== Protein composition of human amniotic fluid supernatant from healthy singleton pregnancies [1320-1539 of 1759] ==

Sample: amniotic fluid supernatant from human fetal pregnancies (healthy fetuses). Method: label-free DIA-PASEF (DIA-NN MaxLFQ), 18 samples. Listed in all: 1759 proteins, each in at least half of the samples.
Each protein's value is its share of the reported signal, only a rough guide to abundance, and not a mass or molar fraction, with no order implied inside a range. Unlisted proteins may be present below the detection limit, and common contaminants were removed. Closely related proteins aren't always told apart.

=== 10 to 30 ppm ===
- ACTR3 [P61158]
- ACY1 [Q03154]
- ADA2 [Q9NZK5]
- ADAM22 [Q9P0K1]
- ADAMTS15 [Q8TE58]
- ADGRL2 [O95490]
- ADGRL3 [Q9HAR2]
- ADPRS [Q9NX46]
- AGR2 [O95994]
- AHSA1 [O95433]
- AHSP [Q9NZD4]
- AK1 [P00568]
- ALOX12 [P18054]
- ANO6 [Q4KMQ2]
- ANP32A [P39687]
- AOC3 [Q16853]
- AP2A1 [O95782]
- APOF [Q13790]
- ARPC1B [O15143]
- ARPC5 [O15511]
- ARSA [P15289]
- ATP1B3 [P54709]
- ATP2B4 [P23634]
- ATP6V1A [P38606]
- BAX [Q07812]
- BDH2 [Q9BUT1]
- CA2 [P00918]
- CA3 [P07451]
- CACNA2D1 [P54289]
- CALD1 [Q05682]
- CAMP [P49913]
- CCT5 [P48643]
- CCT7 [Q99832]
- CD27 [P26842]
- CD300A [Q9UGN4]
- CEMIP [Q8WUJ3]
- CHMP2B [Q9UQN3]
- CHMP3 [Q9Y3E7]
- CHPF [Q8IZ52]
- CLDN3 [O15551]
- COL17A1 [Q9UMD9]
- COL4A5 [P29400]
- CORO1C [Q9ULV4]
- COX6B1 [P14854]
- CRISPLD2 [Q9H0B8]
- CRYZ [Q08257]
- CTNNA1 [P35221]
- CTSF [Q9UBX1]
- CTSV [O60911]
- CYFIP1 [Q7L576]
- DBNL [Q9UJU6]
- DDX39A/DDX39B [O00148]
- DES [P17661]
- DNASE1 [P24855]
- DNM2 [P50570]
- DYNC1H1 [Q14204]
- ECM2 [O94769]
- EFHD2 [Q96C19]
- EGFLAM [Q63HQ2]
- ENOPH1 [Q9UHY7]
- ENPP1 [P22413]
- EPS8 [Q12929]
- EPS8L3 [Q8TE67]
- EPYC [Q99645]
- ERO1A [Q96HE7]
- ERP29 [P30040]
- ERVH48-1 [M5A8F1]
- FABP3 [P05413]
- FABP4 [P15090]
- FBP1 [P09467]
- FGFR3 [P22607]
- FLRT3 [Q9NZU0]
- FTL [P02792]
- GALNS [P34059]
- GALNT1 [Q10472]
- GARS1 [P41250]
- GDF7 [Q7Z4P5]
- GIPC1 [O14908]
- GIPC2 [Q8TF65]
- GMDS [O60547]
- GNG12 [Q9UBI6]
- GOT2 [P00505]
- GPC3 [P51654]
- GPNMB [Q14956]
- GPX1 [P07203]
- GSTA1/GSTA2 [P08263]
- HAVCR2 [Q8TDQ0]
- HDHD2 [Q9H0R4]
- HMOX1 [P09601]
- HNRNPA2B1 [P22626]
- HNRNPK [P61978]
- IGF1 [P05019]
- IGHV3-35 [A0A0C4DH35]
- IGLV3-1 [P01715]
- IGLV5-37 [A0A075B6J1]
- IGSF8 [Q969P0]
- ILF2 [Q12905]
- ISG15 [P05161]
- ISOC1 [Q96CN7]
- ITGB6 [P18564]
- KPNB1 [Q14974]
- KRTDAP [P60985]
- LAP3 [P28838]
- LAYN [Q6UX15]
- LIPA [P38571]
- LNPEP [Q9UIQ6]
- LPO [P22079]
- LRRC57 [Q8N9N7]
- LRRFIP1 [Q32MZ4]
- LRRN4 [Q8WUT4]
- LTBP3 [Q9NS15]
- LYNX1 [P0DP58]
- LYPLA1 [O75608]
- MAMDC4 [Q6UXC1]
- MAN2A2 [P49641]
- MB [P02144]
- MBL2 [P11226]
- MEST [Q5EB52]
- METRNL [Q641Q3]
- MGAM2 [Q2M2H8]
- MPO [P05164]
- MTAP [Q13126]
- MYO1B [O43795]
- MYO7B [Q6PIF6]
- NACA [E9PAV3]
- NAGA [P17050]
- NAPRT [Q6XQN6]
- NCF1 [P14598]
- NEU1 [Q99519]
- NIT2 [Q9NQR4]
- NME1 [P15531]
- NME2 [P22392]
- NPC1L1 [Q9UHC9]
- NSFL1C [Q9UNZ2]
- NUDC [Q9Y266]
- OLA1 [Q9NTK5]
- OLFM1 [Q99784]
- OLFML2B [Q68BL8]
- OS9 [Q13438]
- P3H1 [Q32P28]
- P4HA1 [P13674]
- P4HA2 [O15460]
- PACSIN3 [Q9UKS6]
- PAFAH1B2 [P68402]
- PCBD1 [P61457]
- PCDHGC3 [Q9UN70]
- PCMT1 [P22061]
- PDGFC [Q9NRA1]
- PDLIM5 [Q96HC4]
- PDZK1 [Q5T2W1]
- PFKL [P17858]
- PGRMC1 [O00264]
- PITHD1 [Q9GZP4]
- PLA2G15 [Q8NCC3]
- PLB1 [Q6P1J6]
- PLCD1 [P51178]
- PODXL2 [Q9NZ53]
- PPP1R14B [Q96C90]
- PPP2R1A [P30153]
- PREP [P48147]
- PRKAR2A [P13861]
- PRSS22 [Q9GZN4]
- PSMB4 [P28070]
- PSPH [P78330]
- PTBP1 [P26599]
- PTN [P21246]
- PYGB [P11216]
- RAB18 [Q9NP72]
- RAB5C [P51148]
- RBMX [P38159]
- RPL10A [P62906]
- RPLP0/RPLP0P6 [P05388]
- RPS6KA3 [P51812]
- RPS7 [P62081]
- RPSA [P08865]
- RTN4R [Q9BZR6]
- S100A12 [P80511]
- S100A14 [Q9HCY8]
- SCPEP1 [Q9HB40]
- SELENOF [O60613]
- SEMA3A [Q14563]
- SEMA3F [Q13275]
- SEMA6D [Q8NFY4]
- SEPTIN2 [Q15019]
- SERPINH1 [P50454]
- SFRP2 [Q96HF1]
- SHTN1 [A0MZ66]
- SIRPA [P78324]
- SLC26A2 [P50443]
- SLCO4C1 [Q6ZQN7]
- SLITRK1 [Q96PX8]
- SLU7 [O95391]
- SMPD1 [P17405]
- SMPDL3A [Q92484]
- SORT1 [Q99523]
- SRC [P12931]
- SRPX2 [O60687]
- STARD10 [Q9Y365]
- SULT1A1 [P50225]
- SULT1B1 [O43704]
- SUMF2 [Q8NBJ7]
- SYCN [Q0VAF6]
- TCN2 [P20062]
- TCP1 [P17987]
- TIE1 [P35590]
- TKFC [Q3LXA3]
- TMBIM1 [Q969X1]
- TMC4 [Q7Z404]
- TMED4 [Q7Z7H5]
- TMPO [P42166]
- TNFRSF19 [Q9NS68]
- TNFRSF1B [P20333]
- TNFRSF8 [P28908]
- TREH [O43280]
- UBE2V2 [Q15819]
- UGGT1 [Q9NYU2]
- VASP [P50552]
- VPS29 [Q9UBQ0]
- VTCN1 [Q7Z7D3]
- VWA5A [O00534]